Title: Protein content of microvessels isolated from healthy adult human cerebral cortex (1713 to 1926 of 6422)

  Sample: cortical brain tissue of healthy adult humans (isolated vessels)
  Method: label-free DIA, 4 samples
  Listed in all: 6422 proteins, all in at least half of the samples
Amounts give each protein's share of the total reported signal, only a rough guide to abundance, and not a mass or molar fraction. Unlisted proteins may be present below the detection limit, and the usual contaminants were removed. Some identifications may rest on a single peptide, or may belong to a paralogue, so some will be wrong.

gene,protein id,description,amount (ppm)
SUOX,P51687,"Sulfite oxidase, mitochondrial",65
USP9X,Q93008,Ubiquitin carboxyl-terminal hydrolase 9X,65
CYRIB,Q9NUQ9,CYFIP-related Rac1 interactor B,65
ISCU,Q9H1K1,Iron-sulfur cluster assembly enzyme ISCU,65
LUM,P51884,Lumican,65
DMTN,Q08495,Dematin,65
TMEM35A,Q53FP2,Novel acetylcholine receptor chaperone,64
INPP5A,Q14642,Inositol polyphosphate-5-phosphatase A,64
ACTN2,P35609,Alpha-actinin-2,64
ARSA,P15289,Arylsulfatase A,64
NDUFB9,Q9Y6M9,NADH dehydrogenase [ubiquinone] 1 beta subcomplex subunit 9,64
VPS13C,Q709C8,Intermembrane lipid transfer protein VPS13C,64
TUFM,P49411,"Elongation factor Tu, mitochondrial",64
PHKA1,P46020,"Phosphorylase b kinase regulatory subunit alpha, skeletal muscle isoform",64
FKBP4,Q02790,Peptidyl-prolyl cis-trans isomerase FKBP4,64
IGHV3OR16-9,A0A0B4J2B5,Immunoglobulin heavy variable 3/OR16-9 (non-functional),64
SET,Q01105,Protein SET,64
SV2A,Q7L0J3,Synaptic vesicle glycoprotein 2A,64
STAG2,Q8N3U4,Cohesin subunit SA-2,64
SMPD4,Q9NXE4,Sphingomyelin phosphodiesterase 4,63
LDB3,O75112,LIM domain-binding protein 3,63
CD74,P04233,HLA class II histocompatibility antigen gamma chain,63
SCAMP4,Q969E2,Secretory carrier-associated membrane protein 4,63
C1QC,P02747,Complement C1q subcomponent subunit C,63
GHITM,Q9H3K2,Growth hormone-inducible transmembrane protein,63
SNX2,O60749,Sorting nexin-2,63
SLC27A4,Q6P1M0,Long-chain fatty acid transport protein 4,63
GHDC,Q8N2G8,GH3 domain-containing protein,63
MYO18A,Q92614,Unconventional myosin-XVIIIa,63
SCAMP3,O14828,Secretory carrier-associated membrane protein 3,63
GABARAPL2,P60520,Gamma-aminobutyric acid receptor-associated protein-like 2,63
TSPAN7,P41732,Tetraspanin-7,63
TSPAN6,O43657,Tetraspanin-6,63
FASN,P49327,Fatty acid synthase,63
TLN2,Q9Y4G6,Talin-2,63
FGF2,P09038,Fibroblast growth factor 2,63
SPTBN2,O15020,"Spectrin beta chain, non-erythrocytic 2",63
EIF2S3,P41091,Eukaryotic translation initiation factor 2 subunit 3,62
ADRM1,Q16186,Proteasomal ubiquitin receptor ADRM1,62
EIF5A,P63241,Eukaryotic translation initiation factor 5A-1,62
RAB3D,O95716,Ras-related protein Rab-3D,62
TSPAN3,O60637,Tetraspanin-3,62
SEC31A,O94979,Protein transport protein Sec31A,62
GPER1,Q99527,G-protein coupled estrogen receptor 1,62
RABL6,Q3YEC7,Rab-like protein 6,62
ODR4,Q5SWX8,Protein odr-4 homolog,62
DNAJB6,O75190,DnaJ homolog subfamily B member 6,62
SOD3,P08294,Extracellular superoxide dismutase [Cu-Zn],62
PABPC4,Q13310,Polyadenylate-binding protein 4,62
PSMC3,P17980,26S proteasome regulatory subunit 6A,62
MINK1,Q8N4C8,Misshapen-like kinase 1,62
EVA1C,P58658,Protein eva-1 homolog C,62
CNTN2,Q02246,Contactin-2,62
UBR4,Q5T4S7,E3 ubiquitin-protein ligase UBR4,62
ACOX1,Q15067,Peroxisomal acyl-coenzyme A oxidase 1,62
ABLIM1,O14639,Actin-binding LIM protein 1,61
EIPR1,Q53HC9,EARP and GARP complex-interacting protein 1,61
NDUFA11,Q86Y39,NADH dehydrogenase [ubiquinone] 1 alpha subcomplex subunit 11,61
NUP37,Q8NFH4,Nucleoporin Nup37,61
DSTN,P60981,Destrin,61
ICAM5,Q9UMF0,Intercellular adhesion molecule 5,61
PEF1,Q9UBV8,Peflin,61
USP14,P54578,Ubiquitin carboxyl-terminal hydrolase 14,61
SART1,O43290,U4/U6.U5 tri-snRNP-associated protein 1,61
PTPRG,P23470,Receptor-type tyrosine-protein phosphatase gamma,61
NUP58,Q9BVL2,Nucleoporin p58/p45,61
TMEM120A,Q9BXJ8,Transmembrane protein 120A,61
CRYL1,Q9Y2S2,Lambda-crystallin homolog,61
EIF3D,O15371,Eukaryotic translation initiation factor 3 subunit D,61
L1CAM,P32004,Neural cell adhesion molecule L1,61
NUP153,P49790,Nuclear pore complex protein Nup153,61
OGN,P20774,Mimecan,61
ACP2,P11117,Lysosomal acid phosphatase,60
DTD1,Q8TEA8,D-aminoacyl-tRNA deacylase 1,60
GPX4,P36969,Phospholipid hydroperoxide glutathione peroxidase GPX4,60
CD209,Q9NNX6,CD209 antigen,60
NAXD,Q8IW45,ATP-dependent (S)-NAD(P)H-hydrate dehydratase,60
SNX6,Q9UNH7,Sorting nexin-6,60
ALG5,Q9Y673,Dolichyl-phosphate beta-glucosyltransferase,60
MRC2,Q9UBG0,C-type mannose receptor 2,60
G6PD,P11413,Glucose-6-phosphate 1-dehydrogenase,60
TTC13,Q8NBP0,Tetratricopeptide repeat protein 13,60
CLYBL,Q8N0X4,"Citramalyl-CoA lyase, mitochondrial",60
AP3D1,O14617,AP-3 complex subunit delta-1,60
MPP1,Q00013,55 kDa erythrocyte membrane protein,60
RPL36,Q9Y3U8,Large ribosomal subunit protein eL36,60
RAD21,O60216,Double-strand-break repair protein rad21 homolog,60
PPA1,Q15181,Inorganic pyrophosphatase,59
MMUT,P22033,"Methylmalonyl-CoA mutase, mitochondrial",59
MRAS,O14807,Ras-related protein M-Ras,59
VPS29,Q9UBQ0,Vacuolar protein sorting-associated protein 29,59
TIAL1,Q01085,Nucleolysin TIAR,59
PIN1,Q13526,Peptidyl-prolyl cis-trans isomerase NIMA-interacting 1,59
VPS45,Q9NRW7,Vacuolar protein sorting-associated protein 45,59
AP1M1,Q9BXS5,AP-1 complex subunit mu-1,59
BTN3A3,O00478,Butyrophilin subfamily 3 member A3,59
CALHM2,Q9HA72,Calcium homeostasis modulator protein 2,59
ALCAM,Q13740,CD166 antigen,59
GPX1,P07203,Glutathione peroxidase 1,59
DYSF,O75923,Dysferlin,59
DDAH2,O95865,Putative hydrolase DDAH2,59
GGCT,O75223,Gamma-glutamylcyclotransferase,59
FBXW11,Q9UKB1,F-box/WD repeat-containing protein 11,58
RETREG3,Q86VR2,Reticulophagy regulator 3,58
AHSG,P02765,Alpha-2-HS-glycoprotein,58
AQP4,P55087,Aquaporin-4,58
TAF15,Q92804,TATA-binding protein-associated factor 2N,58
SRPRB,Q9Y5M8,Signal recognition particle receptor subunit beta,58
SELENOT,P62341,Thioredoxin reductase-like selenoprotein T,58
GDE1,Q9NZC3,Glycerophosphodiester phosphodiesterase 1,58
DNAJC5,Q9H3Z4,DnaJ homolog subfamily C member 5,58
FAM162A,Q96A26,Protein FAM162A,58
ABHD14B,Q96IU4,Putative protein-lysine deacylase ABHD14B,58
ARSL,P51690,Arylsulfatase L,58
LAMA1,P25391,Laminin subunit alpha-1,58
RHOT1,Q8IXI2,Mitochondrial Rho GTPase 1,58
PXDN,Q92626,Peroxidasin homolog,58
HECTD3,Q5T447,E3 ubiquitin-protein ligase HECTD3,58
USP7,Q93009,Ubiquitin carboxyl-terminal hydrolase 7,57
TP53I11,O14683,Tumor protein p53-inducible protein 11,57
TMEM38A,Q9H6F2,Trimeric intracellular cation channel type A,57
DPY19L3,Q6ZPD9,Protein C-mannosyl-transferase DPY19L3,57
AK1,P00568,Adenylate kinase isoenzyme 1,57
TMX2,Q9Y320,Thioredoxin-related transmembrane protein 2,57
MRPS7,Q9Y2R9,Small ribosomal subunit protein uS7m,57
PLXNA1,Q9UIW2,Plexin-A1,57
ACSS3,Q9H6R3,"Acyl-CoA synthetase short-chain family member 3, mitochondrial",57
NCOA5,Q9HCD5,Nuclear receptor coactivator 5,57
LRRC8A,Q8IWT6,Volume-regulated anion channel subunit LRRC8A,57
FDXR,P22570,"NADPH:adrenodoxin oxidoreductase, mitochondrial",57
CREB1,P16220,Cyclic AMP-responsive element-binding protein 1,57
CSE1L,P55060,Exportin-2,57
CACHD1,Q5VU97,VWFA and cache domain-containing protein 1,57
CHP1,Q99653,Calcineurin B homologous protein 1,56
FECH,P22830,"Ferrochelatase, mitochondrial",56
NPTX1,Q15818,Neuronal pentraxin-1,56
GSTM3,P21266,Glutathione S-transferase Mu 3,56
PFKP,Q01813,"ATP-dependent 6-phosphofructokinase, platelet type",56
GYS1,P13807,"Glycogen [starch] synthase, muscle",56
DNAJC3,Q13217,DnaJ homolog subfamily C member 3,56
TK2,O00142,"Thymidine kinase 2, mitochondrial",56
RANGAP1,P46060,Ran GTPase-activating protein 1,56
SERPINB9,P50453,Serpin B9,56
DNAJC10,Q8IXB1,DnaJ homolog subfamily C member 10,56
TWF1,Q12792,Twinfilin-1,56
HSPH1,Q92598,Heat shock protein 105 kDa,56
CBX3,Q13185,Chromobox protein homolog 3,56
PTGES3,Q15185,Prostaglandin E synthase 3,56
CMPK1,P30085,UMP-CMP kinase,56
DLG1,Q12959,Disks large homolog 1,56
COX6B1,P14854,Cytochrome c oxidase subunit 6B1,55
FDPS,P14324,Farnesyl pyrophosphate synthase,55
YARS1,P54577,"Tyrosine--tRNA ligase, cytoplasmic",55
SLC16A3,O15427,Monocarboxylate transporter 4,55
RPS29,P62273,Small ribosomal subunit protein uS14,55
RCC1,P18754,Regulator of chromosome condensation,55
VARS1,P26640,Valine--tRNA ligase,55
SUMF2,Q8NBJ7,Inactive C-alpha-formylglycine-generating enzyme 2,55
PSMB10,P40306,Proteasome subunit beta type-10,55
PSMA5,P28066,Proteasome subunit alpha type-5,55
DHRS7B,Q6IAN0,Dehydrogenase/reductase SDR family member 7B,55
XPNPEP1,Q9NQW7,Xaa-Pro aminopeptidase 1,55
SLC7A8,Q9UHI5,Large neutral amino acids transporter small subunit 2,55
WDR48,Q8TAF3,WD repeat-containing protein 48,55
FXYD6,Q9H0Q3,FXYD domain-containing ion transport regulator 6,55
SRP72,O76094,Signal recognition particle subunit SRP72,54
LRRC47,Q8N1G4,Leucine-rich repeat-containing protein 47,54
CYP20A1,Q6UW02,Cytochrome P450 20A1,54
SLC30A9,Q6PML9,"Proton-coupled zinc antiporter SLC30A9, mitochondrial",54
RARS1,P54136,"Arginine--tRNA ligase, cytoplasmic",54
HLA-DRA,P01903,"HLA class II histocompatibility antigen, DR alpha chain",54
XPO7,Q9UIA9,Exportin-7,54
HNRNPF,P52597,Heterogeneous nuclear ribonucleoprotein F,54
SYN3,O14994,Synapsin-3,54
ATP11B,Q9Y2G3,Phospholipid-transporting ATPase IF,54
DCTN6,O00399,Dynactin subunit 6,54
MVP,Q14764,Major vault protein,54
PHYHIPL,Q96FC7,Phytanoyl-CoA hydroxylase-interacting protein-like,54
SERINC3,Q13530,Serine incorporator 3,54
PMPCB,O75439,Mitochondrial-processing peptidase subunit beta,54
CNPY4,Q8N129,Protein canopy homolog 4,54
LYPLAL1,Q5VWZ2,Lysophospholipase-like protein 1,54
SLC25A46,Q96AG3,Mitochondrial outer membrane protein SLC25A46,54
EIF3M,Q7L2H7,Eukaryotic translation initiation factor 3 subunit M,54
CASQ2,O14958,Calsequestrin-2,54
ARHGAP26,Q9UNA1,Rho GTPase-activating protein 26,54
LIMCH1,Q9UPQ0,LIM and calponin homology domains-containing protein 1,54
CRYM,Q14894,Ketimine reductase mu-crystallin,54
EPPK1,P58107,Epiplakin,54
GGCX,P38435,Vitamin K-dependent gamma-carboxylase,54
SYNM,O15061,Synemin,54
HEBP1,Q9NRV9,Heme-binding protein 1,53
F10,P00742,Coagulation factor X,53
TOM1L2,Q6ZVM7,TOM1-like protein 2,53
NAGA,P17050,Alpha-N-acetylgalactosaminidase,53
CRIP1,P50238,Cysteine-rich protein 1,53
COL15A1,P39059,Collagen alpha-1(XV) chain,53
CENPV,Q7Z7K6,Centromere protein V,53
HSP90AB4P,Q58FF6,Putative heat shock protein HSP 90-beta 4,53
COQ5,Q5HYK3,"2-methoxy-6-polyprenyl-1,4-benzoquinol methylase, mitochondrial",53
TINAGL1,Q9GZM7,Tubulointerstitial nephritis antigen-like,53
FN3K,Q9H479,Fructosamine-3-kinase,53
THBS1,P07996,Thrombospondin-1,53
SERINC1,Q9NRX5,Serine incorporator 1,53
LARS1,Q9P2J5,"Leucine--tRNA ligase, cytoplasmic",53
UBE2M,P61081,NEDD8-conjugating enzyme Ubc12,53
RHOC,P08134,Rho-related GTP-binding protein RhoC,53
ECHDC2,Q86YB7,"Enoyl-CoA hydratase domain-containing protein 2, mitochondrial",53
LMAN2L,Q9H0V9,VIP36-like protein,53
HSD17B8,Q92506,(3R)-3-hydroxyacyl-CoA dehydrogenase,53
PNPT1,Q8TCS8,"Polyribonucleotide nucleotidyltransferase 1, mitochondrial",52
PDCD4,Q53EL6,Programmed cell death protein 4,52
QARS1,P47897,Glutamine--tRNA ligase,52
TMEM230,Q96A57,Transmembrane protein 230,52